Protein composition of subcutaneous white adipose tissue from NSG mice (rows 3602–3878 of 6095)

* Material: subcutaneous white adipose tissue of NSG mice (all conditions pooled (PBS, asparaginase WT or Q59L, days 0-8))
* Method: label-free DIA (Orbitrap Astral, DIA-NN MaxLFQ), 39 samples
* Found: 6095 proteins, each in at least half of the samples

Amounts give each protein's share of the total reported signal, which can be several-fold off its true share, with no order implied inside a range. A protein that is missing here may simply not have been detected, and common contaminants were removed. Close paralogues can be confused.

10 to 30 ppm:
Abcc1 (Multidrug resistance-associated protein 1); Abraxas2 (BRISC complex subunit Abraxas 2); Acaa1b (3-ketoacyl-CoA thiolase B, peroxisomal); Acap2 (Arf-GAP with coiled-coil, ANK repeat and PH domain-containing protein 2); Acot8 (Acyl-coenzyme A thioesterase 8); Adgre1 (Adhesion G protein-coupled receptor E1); Akap9 (A-kinase anchor protein 9); Akr1c14 (3-alpha-hydroxysteroid dehydrogenase type 1); Alg1 (Chitobiosyldiphosphodolichol beta-mannosyltransferase); Alg10b (Dol-P-Glc:Glc(2)Man(9)GlcNAc(2)-PP-Dol alpha-1,2-glucosyltransferase); Alg9 (Alpha-1,2-mannosyltransferase ALG9); Anapc13 (Anaphase-promoting complex subunit 13); Ank3 (Ankyrin-3); App (Amyloid-beta precursor protein).
Arap3 (Arf-GAP with Rho-GAP domain, ANK repeat and PH domain-containing protein 3); Arf2 (ADP-ribosylation factor 2); Arglu1 (Arginine and glutamate-rich protein 1); Arhgap18 (Rho GTPase-activating protein 18); Arhgap31 (Rho GTPase-activating protein 31); Arhgap5 (Rho GTPase-activating protein 5); Arhgef17 (Rho guanine nucleotide exchange factor 17); Atg5 (Autophagy protein 5); Atxn2 (Ataxin-2); Bcap29 (B-cell receptor-associated protein 29); Bcar1 (Breast cancer anti-estrogen resistance protein 1); Bcas2 (Pre-mRNA-splicing factor SPF27); Bcl2 (Apoptosis regulator Bcl-2); Bltp3b (Bridge-like lipid transfer protein family member 3B).
Bod1l (Biorientation of chromosomes in cell division protein 1-like 1); Borcs5 (BLOC-1-related complex subunit 5); Bscl2 (Seipin); Carm1 (Histone-arginine methyltransferase CARM1); Carnmt1 (Carnosine N-methyltransferase); Ccny (Cyclin-Y); Cd109 (CD109 antigen); Cd14 (Monocyte differentiation antigen CD14); Cdc42ep2 (Cdc42 effector protein 2); Chchd6 (MICOS complex subunit Mic25); Chkb (Choline/ethanolamine kinase); Chl1 (Neural cell adhesion molecule L1-like protein); Ciao2a (Cytosolic iron-sulfur assembly component 2A); Clec16a (Protein CLEC16A).
Cmtm6 (CKLF-like MARVEL transmembrane domain-containing protein 6); Cmtr1 (Cap-specific mRNA (nucleoside-2'-O-)-methyltransferase 1); Cnst (Consortin); Cog1 (Conserved oligomeric Golgi complex subunit 1); Cog2 (Conserved oligomeric Golgi complex subunit 2); Cog4 (Conserved oligomeric Golgi complex subunit 4); Commd8 (COMM domain-containing protein 8); Copz2 (Coatomer subunit zeta-2); Coq3 (Ubiquinone biosynthesis O-methyltransferase, mitochondrial); Cpd (Carboxypeptidase D); Creld2 (Protein disulfide isomerase Creld2); Crtap (Cartilage-associated protein); Ctla2a (Protein CTLA-2-alpha); Cttnbp2nl (CTTNBP2 N-terminal-like protein).
Cyp27a1 (Sterol 26-hydroxylase, mitochondrial); Cyp51a1 (Lanosterol 14-alpha demethylase); Dchs1 (Protocadherin-16); Dcp1a (mRNA-decapping enzyme 1A); Dcun1d1 (DCN1-like protein 1); Ddc (Aromatic-L-amino-acid decarboxylase); Dhps (Deoxyhypusine synthase); Dnaja4 (DnaJ homolog subfamily A member 4); Dnajb6 (DnaJ homolog subfamily B member 6); Dnmt1 (DNA (cytosine-5)-methyltransferase 1); Dnttip2 (Deoxynucleotidyltransferase terminal-interacting protein 2); Dock7 (Dedicator of cytokinesis protein 7); Dok2 (Docking protein 2); Dpyd (Dihydropyrimidine dehydrogenase [NADP(+)]).
Dsp (Desmoplakin); Dtna (Dystrobrevin alpha); Efl1 (Elongation factor-like GTPase 1); Egln1 (Egl nine homolog 1); Eif2s3y (Eukaryotic translation initiation factor 2 subunit 3, Y-linked); Elp3 (Elongator complex protein 3); Eml3 (Echinoderm microtubule-associated protein-like 3); Eng (Endoglin); Erlin1 (Erlin-1); Etfrf1 (Electron transfer flavoprotein regulatory factor 1); Extl2 (Exostosin-like 2); Fam50a (Protein FAM50A); Fam91a1 (Protein FAM91A1); Farp1 (FERM, ARHGEF and pleckstrin domain-containing protein 1).
Fcgr3 (Low affinity immunoglobulin gamma Fc region receptor III); Fgd5 (FYVE, RhoGEF and PH domain-containing protein 5); Fig4 (Polyphosphoinositide phosphatase); Filip1l (Filamin A-interacting protein 1-like); Fmod (Fibromodulin); Fstl1 (Follistatin-related protein 1); Gab1 (GRB2-associated-binding protein 1); Gbf1 (Golgi-specific brefeldin A-resistance guanine nucleotide exchange factor 1); Gfm2 (Ribosome-releasing factor 2, mitochondrial); Gigyf2 (GRB10-interacting GYF protein 2); Golga5 (Golgin subfamily A member 5); Grsf1 (G-rich sequence factor 1); Gstm7 (Glutathione S-transferase Mu 7); Gtf3c4 (General transcription factor 3C polypeptide 4).
Gtpbp4 (GTP-binding protein 4); Gucy1a1 (Guanylate cyclase soluble subunit alpha-1); Hbb-bh1 (Hemoglobin subunit beta-H1); Hgfac (Hepatocyte growth factor activator serine protease); Hmgb3 (High mobility group protein B3); Homer3 (Homer protein homolog 3); Ifit1 (Antiviral innate immune response effector IFIT1); Iqsec1 (IQ motif and SEC7 domain-containing protein 1); Isca1 (Iron-sulfur cluster assembly 1 homolog, mitochondrial); Itgav (Integrin alpha-V); Kbtbd11 (Kelch repeat and BTB domain-containing protein 11); Kif3b (Kinesin-like protein KIF3B); Kpna6 (Importin subunit alpha-7); L1cam (Neural cell adhesion molecule L1).
Larp4b (La-related protein 4B); Lias (Lipoyl synthase, mitochondrial); Luzp1 (Leucine zipper protein 1); Maea (E3 ubiquitin-protein transferase MAEA); Maip1 (m-AAA protease-interacting protein 1, mitochondrial); Map3k20 (Mitogen-activated protein kinase kinase kinase 20); Mapk9 (Mitogen-activated protein kinase 9); Marchf5 (E3 ubiquitin-protein ligase MARCHF5); Mcl1 (Induced myeloid leukemia cell differentiation protein Mcl-1 homolog); Med28 (Mediator of RNA polymerase II transcription subunit 28); Mettl9 (Protein-L-histidine N-pros-methyltransferase); Mgam (Sucrase-isomaltase, intestinal); Mindy2 (Ubiquitin carboxyl-terminal hydrolase MINDY-2); Mlst8 (Target of rapamycin complex subunit LST8).
Mpo (Myeloperoxidase); Mpp2 (MAGUK p55 subfamily member 2); Mrpl53 (Large ribosomal subunit protein mL53); Mrps25 (Small ribosomal subunit protein mS25); Mrps9 (Small ribosomal subunit protein uS9m); Mrto4 (mRNA turnover protein 4 homolog); Mtm1 (Myotubularin); Mup2 (Major urinary protein 2); Myh8 (Myosin-8); Myo1g (Unconventional myosin-Ig); Naa20 (N-alpha-acetyltransferase 20); Nap1l5 (Nucleosome assembly protein 1-like 5); Napepld (N-acyl-phosphatidylethanolamine-hydrolyzing phospholipase D); Naprt (Nicotinate phosphoribosyltransferase).
Nat10 (RNA cytidine acetyltransferase); Nav1 (Neuron navigator 1); Nceh1 (Neutral cholesterol ester hydrolase 1); Ncf1 (Neutrophil cytosol factor 1); Nckap1l (Nck-associated protein 1-like); Ndufb1 (NADH dehydrogenase [ubiquinone] 1 beta subcomplex subunit 1); Nemf (Ribosome quality control complex subunit NEMF); Nf1 (Neurofibromin); Nfyc (Nuclear transcription factor Y subunit gamma); Ngly1 (Peptide-N(4)-(N-acetyl-beta-glucosaminyl)asparagine amidase); Nisch (Nischarin); Nubp2 (Cytosolic Fe-S cluster assembly factor NUBP2); Nudt14 (Uridine diphosphate glucose pyrophosphatase NUDT14); Nudt16l1 (Tudor-interacting repair regulator protein).
Nudt8 (Mitochondrial coenzyme A diphosphatase NUDT8); Osbpl2 (Oxysterol-binding protein-related protein 2); Ovca2 (Esterase OVCA2); Pafah2 (Platelet-activating factor acetylhydrolase 2, cytoplasmic); Pald1 (Paladin); Pals2 (Protein PALS2); Pank2 (Pantothenate kinase 2, mitochondrial); Pbld2 (Phenazine biosynthesis-like domain-containing protein 2); Pde2a (cGMP-dependent 3',5'-cyclic phosphodiesterase); Pdxp (Chronophin); Pex16 (Peroxisomal membrane protein PEX16); Pex7 (Peroxisomal targeting signal 2 receptor); Pfdn6 (Prefoldin subunit 6); Pgs1 (CDP-diacylglycerol--glycerol-3-phosphate 3-phosphatidyltransferase, mitochondrial).
Phlda3 (Pleckstrin homology-like domain family A member 3); Pin4 (Peptidyl-prolyl cis-trans isomerase NIMA-interacting 4); Pla2g4a (Cytosolic phospholipase A2); Plin2 (Perilipin-2); Polr2c (DNA-directed RNA polymerase II subunit RPB3); Pomp (Proteasome maturation protein); Ppig (Peptidyl-prolyl cis-trans isomerase G); Ppp1r3d (Protein phosphatase 1 regulatory subunit); Ppp1r8 (Nuclear inhibitor of protein phosphatase 1); Ppp2r2d (Serine/threonine-protein phosphatase 2A 55 kDa regulatory subunit B delta isoform); Prxl2c (Peroxiredoxin-like 2C); Psme3ip1 (PSME3-interacting protein); Psmg2 (Proteasome assembly chaperone 2); Ptgis (Prostacyclin synthase).
Ptpn23 (Tyrosine-protein phosphatase non-receptor type 23); Q8C3W1 (Uncharacterized protein C1orf198 homolog); Rad21 (Double-strand-break repair protein rad21 homolog); Rapgef2 (Rap guanine nucleotide exchange factor 2); Rbm22 (Pre-mRNA-splicing factor RBM22); Rbm47 (RNA-binding protein 47); Rbsn (Rabenosyn-5); Rflnb (Refilin-B); Rft1 (Man(5)GlcNAc(2)-PP-dolichol translocation protein RFT1); Rnf40 (E3 ubiquitin-protein ligase BRE1B); Rpl19 (Large ribosomal subunit protein eL19); Rprd1b (Regulation of nuclear pre-mRNA domain-containing protein 1B); Rps6kb1 (Ribosomal protein S6 kinase beta-1); Rufy3 (Protein RUFY3).
Rwdd4 (RWD domain-containing protein 4); Ryr1 (Ryanodine receptor 1); S100a6 (Protein S100-A6); Sccpdh (Saccharopine dehydrogenase-like oxidoreductase); Scfd2 (Sec1 family domain-containing protein 2); Scrn1 (Secernin-1); Sec24a (Protein transport protein Sec24A); Serhl (Serine hydrolase-like protein); Sh2b2 (SH2B adapter protein 2); Sh3pxd2b (SH3 and PX domain-containing protein 2B); Sirpa (Tyrosine-protein phosphatase non-receptor type substrate 1); Sirt5 (NAD-dependent protein deacylase sirtuin-5, mitochondrial); Slain2 (SLAIN motif-containing protein 2); Slc16a7 (Monocarboxylate transporter 2).
Slc44a1 (Choline transporter-like protein 1); Smad1 (Mothers against decapentaplegic homolog 1); Smad2 (Mothers against decapentaplegic homolog 2); Smarce1 (SWI/SNF-related matrix-associated actin-dependent regulator of chromatin subfamily E member 1); Smim20 (Small integral membrane protein 20); Smpd1 (Sphingomyelin phosphodiesterase); Smyd5 (Protein-lysine N-trimethyltransferase SMYD5); Snapin (SNARE-associated protein Snapin); Snca (Alpha-synuclein); Snw1 (SNW domain-containing protein 1); Sptlc1 (Serine palmitoyltransferase 1); Srgap2 (SLIT-ROBO Rho GTPase-activating protein 2); Srpk2 (SRSF protein kinase 2); Srsf11 (Serine and arginine-rich splicing factor 11).
Ssu72 (RNA polymerase II subunit A C-terminal domain phosphatase SSU72); Stambp (STAM-binding protein); Stat6 (Signal transducer and transcription activator 6); Stk39 (STE20/SPS1-related proline-alanine-rich protein kinase); Stk4 (Serine/threonine-protein kinase 4); Strn3 (Striatin-3); Stx16 (Syntaxin-16); Taok3 (Serine/threonine-protein kinase TAO3); Tapbpl (Tapasin-related protein); Tbc1d10a (TBC1 domain family member 10A); Tbc1d23 (TBC1 domain family member 23); Tbc1d4 (TBC1 domain family member 4); Tcf25 (Ribosome quality control complex subunit TCF25); Tgoln2 (Trans-Golgi network integral membrane protein 2).
Thoc6 (THO complex subunit 6 homolog); Tlr3 (Toll-like receptor 3); Tm9sf3 (Transmembrane 9 superfamily member 3); Tmem175 (Endosomal/lysosomal proton channel TMEM175); Tmem263 (Transmembrane protein 263); Tmem45b (Transmembrane protein 45B); Tmf1 (TATA element modulatory factor); Tmsb15b1 (Thymosin beta); Tmtc3 (Protein O-mannosyl-transferase TMTC3); Tomm34 (Mitochondrial import receptor subunit TOM34); Tor3a (Torsin-3A); Tpcn1 (Two pore calcium channel protein 1); Trim56 (E3 ubiquitin-protein ligase TRIM56); Tspan14 (Tetraspanin-14).
Ttc7b (Tetratricopeptide repeat protein 7B); Ube2g2 (Ubiquitin-conjugating enzyme E2 G2); Ublcp1 (Ubiquitin-like domain-containing CTD phosphatase 1); Uprt (Uracil phosphoribosyltransferase homolog); Uqcc1 (Ubiquinol-cytochrome c reductase complex assembly factor 1); Usp39 (Ubiquitin carboxyl-terminal hydrolase 39); Vps16 (Vacuolar protein sorting-associated protein 16 homolog); Vps33a (Vacuolar protein sorting-associated protein 33A); Vps33b (Vacuolar protein sorting-associated protein 33B); Vps51 (Vacuolar protein sorting-associated protein 51 homolog); Vps52 (Vacuolar protein sorting-associated protein 52 homolog); Wdfy2 (WD repeat and FYVE domain-containing protein 2); Wdr37 (WD repeat-containing protein 37); Xab2 (Pre-mRNA-splicing factor SYF1).
Xpnpep3 (Xaa-Pro aminopeptidase 3); Xpot (Exportin-T); Xrcc1 (DNA repair protein XRCC1); Xrcc5 (X-ray repair cross-complementing protein 5); Yif1b (Protein YIF1B); Zcchc8 (Zinc finger CCHC domain-containing protein 8); Zeb2 (Zinc finger E-box-binding homeobox 2); Zmpste24 (CAAX prenyl protease 1 homolog); Znf512 (Zinc finger protein 512); Znf638 (Zinc finger protein 638); Zyg11b (Protein zyg-11 homolog B).